## Qser1, Glutamine and serine-rich protein 1, Mus musculus

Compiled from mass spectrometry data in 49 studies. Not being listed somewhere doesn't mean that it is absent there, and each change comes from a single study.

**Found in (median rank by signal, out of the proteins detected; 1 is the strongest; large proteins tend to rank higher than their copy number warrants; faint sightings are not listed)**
• KP-1 cells	rank 920 of 3600 (1 study)
• KPK cells	rank 1600 of 3700 (1 study)
• muscle stem cells	rank 2500 of 6900 (1 study)
• embryo	rank 2400 of 5700 (1 study)
• posterior presomitic mesoderm	rank 2800 of 7400 (1 study)
• anterior presomitic mesoderm	rank 2800 of 7500 (1 study)
• head	rank 2600 of 5800 (1 study)
• somites	rank 2900 of 7500 (1 study)
• neocortex	rank 2400 of 5100 (1 study)
• ML-1 cells	rank 3300 of 7000 (1 study)
• E0771 cells	rank 3100 of 6000 (1 study)
• embryonic stem cells	rank 2900 of 5200 (13 studies, middle half 2700 to 3700)
• blood progenitor cells	rank 3700 of 8300 (1 study)
• embryonic fibroblasts	rank 3500 of 7300 (4 studies, 950 to 5600)
• retinal progenitor cells	rank 2900 of 4700 (1 study)
• MH22a cells	rank 3400 of 6300 (1 study)
• gastruloids	rank 3400 of 5000 (1 study)
• pluripotent stem cells	rank 4100 of 7000 (1 study)
• kidney	rank 4500 of 6800 (1 study)
• Hepa 1-6 cells	rank 5200 of 7800 (1 study)
• hepatoma cells	rank 6000 of 8600 (1 study)

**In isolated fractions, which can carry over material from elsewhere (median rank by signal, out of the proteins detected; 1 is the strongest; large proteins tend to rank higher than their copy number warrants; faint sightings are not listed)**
• embryonic stem cells, chromatin	rank 1000 of 5400 (2 studies, 550 to 1500)
• embryonic stem cells, nuclear extract	rank 1100 of 3800 (1 study)
• embryonic stem cells, nucleus	rank 1600 of 6700 (1 study)

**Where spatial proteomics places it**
• nucleus, including nuclear pore complex	cortical neurons
• nuclear pore complex/nuclear	primary neurons

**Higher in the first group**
• activated vs naive [primary B cells from mouse lymph nodes]: quantified only in Activated control (n=3)
• PD184352 (2 uM) vs no inhibitor, both GP33-stimulated for 24 h [CD8 T cells sorted from lymph nodes of P14 TCR-transgenic mice after in vitro peptide stimulation]: 1.8× (n=3)
• day 3 vs day 0 of reprogramming, wild-type [mouse embryonic fibroblasts and early iPSC colonies during reprogramming with Yamanaka factors]: 1.9× (n=3)
• 24 h of epiblast-like cell induction vs untreated [mouse embryonic stem cells (E14TG2a) differentiated towards epiblast-like cells]: 2.2× (n=4)
• 48 h of epiblast-like cell induction vs untreated [mouse embryonic stem cells (E14TG2a) differentiated towards epiblast-like cells]: 4.3× (n=4)
• 72 h of epiblast-like cell induction vs untreated [mouse embryonic stem cells (E14TG2a) differentiated towards epiblast-like cells]: 3.5× (n=4)
• epiblast-like stem cells (72 h) vs 2iL ground state [mouse E14Tg2a embryonic stem cells]: 2.1× (n=3)
• 2iL to serum/LIF for 3 days vs 2iL [mouse E14Tg2a embryonic stem cells]: 2.3× (n=3)
• 2iL to serum/LIF for 7 days vs 2iL [mouse E14Tg2a embryonic stem cells]: 1.7× (n=3)
• epiblast-like cells (48 h differentiation) vs naive embryonic stem cells, both wild type [epiblast-like cells differentiated for 48 h from mouse J1 embryonic stem cells vs naive mouse J1 embryonic stem cells cultured in 2i/LIF]: 2.3× (n=3)
• 48 h vs 0 h [mouse embryonic stem cell-derived gastruloids]: 2.9× (n=3)
• 72 h vs 0 h [mouse embryonic stem cell-derived gastruloids]: 1.8× (n=3)
• 96 h vs 0 h [mouse embryonic stem cell-derived gastruloids]: 1.6× (n=3)
• 120 h vs 0 h [mouse embryonic stem cell-derived gastruloids]: 1.7× (n=3)
• wild-type Citrobacter rodentium infection vs uninfected [intestinal epithelial cells isolated from the colon of mice]: 1.7× (n=2)

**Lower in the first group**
• CYLD-deficient vs wild-type, day 3 of reprogramming [mouse embryonic fibroblasts and early iPSC colonies during reprogramming with Yamanaka factors]: 1.7× (n=3)
• Ctu1 knockout vs control, both with 50 nM rapamycin [mouse EPP2 pancreatic cancer cells with doxycycline-induced Cas9]: 1.6× (n=5)
• Elp3 knockout vs control, both with 50 nM rapamycin [mouse EPP2 pancreatic cancer cells with doxycycline-induced Cas9]: 1.5× (n=5)
• 50 nM rapamycin (40 h) vs DMSO in Ctu1 knockout cells [mouse EPP2 pancreatic cancer cells with doxycycline-induced Cas9]: 1.8× (n=5)
• 50 nM rapamycin (40 h) vs DMSO in Elp3 knockout cells [mouse EPP2 pancreatic cancer cells with doxycycline-induced Cas9]: 1.6× (n=5)
• 6-AN/Cys@ZIF-8 (24 h) vs untreated [mouse Hepa1-6 hepatoma cells]: 1.7× (n=4)

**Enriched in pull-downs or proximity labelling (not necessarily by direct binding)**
• BirA*-LSD1 pull-down vs BirA*-NLS, retinoic acid for 24 h [streptavidin pull-downs from mouse embryonic stem cells stably expressing BirA* fusion proteins]: 2.4× (n=4)
• TET1 pull-down from wild-type cells vs Tet1 knockout cells [anti-TET1 ChIP-MS pull-downs from mouse embryonic stem cells grown in serum plus LIF]: quantified only in wild type (n=3)
• biotin-labelled p300 proximity pull-down vs no-biotin control [streptavidin pull-downs from mouse gastruloids expressing a p300 proximity-labelling fusion]: 5× (n=3)
• BIN1 isoform 1-TurboID vs cytosolic TurboID proximity labeling [streptavidin pull-downs of TurboID-biotinylated proteins from mouse N2a neuroblastoma cells stably expressing TurboID, labelled with 50 µM biotin for 30 min]: 2.1× (n=3)
• anti-PRDM9 antibody IP vs rabbit serum mock IP [immunoprecipitates from nuclear extracts of mouse testis]: quantified only in anti-PRDM9 IP (n=3)

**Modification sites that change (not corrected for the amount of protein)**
• S1401 phosphorylation (A0A338P6K9): 72 h of epiblast-like cell induction vs untreated [mouse embryonic stem cells (E14TG2a) differentiated towards epiblast-like cells]: 2.7× higher (n=4)
• S595 phosphorylation (A0A338P6K9): day 3 vs day 1 after plating, Erk1 R84H [mouse NIH3T3 cell clones stably expressing human Erk1]: 2.2× lower (n=3)
• S595 phosphorylation (A0A338P6K9): BVD-523 vs no inhibitor, Erk1 R84S, day 3 [mouse NIH3T3 cell clones stably expressing human Erk1]: 2.2× lower (n=3)
• T1394 phosphorylation (A0A338P6K9): 72 h of epiblast-like cell induction vs untreated [mouse embryonic stem cells (E14TG2a) differentiated towards epiblast-like cells]: 2.7× higher (n=4)
• T1394 and/or S1401 phosphorylation (A0A338P6K9): Ybx1 shRNA knockdown vs non-targeting shRNA [mouse Ba/F3 pro-B cells expressing JAK2 V617F]: 1.9× higher (n=4)
• T1672 phosphorylation (A0A338P6K9): etoposide (0.5 µM, 4 h) vs untreated [mouse embryonic stem cells grown in SILAC medium]: 1.7× lower (n=2)